Arabidopsis thaliana Expressed protein (At1g58270)

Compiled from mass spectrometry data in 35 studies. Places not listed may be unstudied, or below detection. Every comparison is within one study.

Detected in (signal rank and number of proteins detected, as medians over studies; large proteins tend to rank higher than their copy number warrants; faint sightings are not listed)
root [#160 of 6600 (5 studies, 55 to 260)]
leaf epidermis [#280 of 3700 (1 study)]
leaf epidermis (Arabidopsis thaliana with Fusarium graminearum) [#400 of 3600 (1 study)]
shoot [#950 of 4800 (4 studies, 500 to 1400)]
rosette [#940 of 4600 (2 studies, 740 to 1100)]
leaf [#870 of 2800 (7 studies, 620 to 1700)]
seedling [#1100 of 3800 (13 studies, middle half 820 to 1400)]
whole plant [#1200 of 4600 (3 studies, 510 to 2100)]
seedling (Arabidopsis thaliana with Actinacidiphila bryophytorum) [#1200 of 2400 (1 study)]
seedling (Arabidopsis thaliana with Actinacidiphila cocklensis) [#1400 of 2400 (1 study)]

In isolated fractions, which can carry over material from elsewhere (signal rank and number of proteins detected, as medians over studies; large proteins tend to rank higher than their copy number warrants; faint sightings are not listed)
root, plasma membrane [#230 of 4800 (1 study)]
leaf, membranes [#360 of 2600 (1 study)]

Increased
24 h white light vs 0 h (etiolated) [whole seedlings of Arabidopsis thaliana Col-0 grown 3 days in the dark]: 1.7-fold (n=3)
carbon starvation vs control with carbon [Arabidopsis thaliana Col-0 plants]: 1.6-fold (n=4)
nitrogen starvation vs control with nitrogen [Arabidopsis thaliana Col-0 plants]: 2.4-fold (n=4)

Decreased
amiNAA10 knockdown vs wild type [leaves of Arabidopsis thaliana]: 1.7-fold (n=3)
proUBQ10::sfGFP-MfnG (OMY-producing) vs wild type [roots of 14-day-old Arabidopsis thaliana seedlings grown on MS Gelzan plates]: 1.7-fold (n=3)
lhy cca1 mutant vs wild type, both at 0 min twilight [rosettes of Arabidopsis thaliana Col-0 plants grown in 12 h light/12 h dark]: 1.8-fold (n=3)
lhy cca1 mutant vs wild type, both at 15 min twilight [rosettes of Arabidopsis thaliana Col-0 plants grown in 12 h light/12 h dark]: 1.7-fold (n=4)
lhy cca1 mutant vs wild type, both at 60 min twilight [rosettes of Arabidopsis thaliana Col-0 plants grown in 12 h light/12 h dark]: 2-fold (n=4)
lhy cca1 mutant vs wild type, both at 90 min twilight [rosettes of Arabidopsis thaliana Col-0 plants grown in 12 h light/12 h dark]: 1.9-fold (n=4)
rof1 rof2 double mutant vs wild type, both at 22 °C [rof1 rof2 double mutant Arabidopsis thaliana seedlings vs wild-type Arabidopsis thaliana seedlings]: quantified only in WT control (n=3)
rof2 mutant vs wild type, both after heat acclimation at 37 °C [rof2 mutant Arabidopsis thaliana seedlings vs wild-type Arabidopsis thaliana seedlings]: quantified only in WT heat (n=3)
48 h phosphate resupply vs continued phosphate starvation [shoots of Arabidopsis thaliana seedlings]: 2.6-fold (n=4)
nitrogen starvation vs control with nitrogen, in atg7 knockout [Arabidopsis thaliana plants]: 2-fold (n=4)
nitrogen starvation vs control with nitrogen, in atg8 nine-gene mutant [Arabidopsis thaliana plants]: 1.7-fold (n=4)

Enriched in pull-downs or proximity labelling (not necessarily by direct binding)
GBPL3-TurboID-3HA pull-down vs wild-type control pull-down [streptavidin pull-downs from biotin-treated 7-day-old Arabidopsis thaliana seedlings]: quantified only in GBPL3 bait (n=2)
TurboID-YFP-LTI6b pull-down vs untagged rhm1-1 background [streptavidin pull-downs from biotin-treated rhm1-1 mutant seedlings expressing TurboID-YFP-LTI6b vs streptavidin pull-downs from biotin-treated rhm1-1 mutant seedlings without TurboID construct]: quantified only in LTI6b in rhm1-1 (n=3)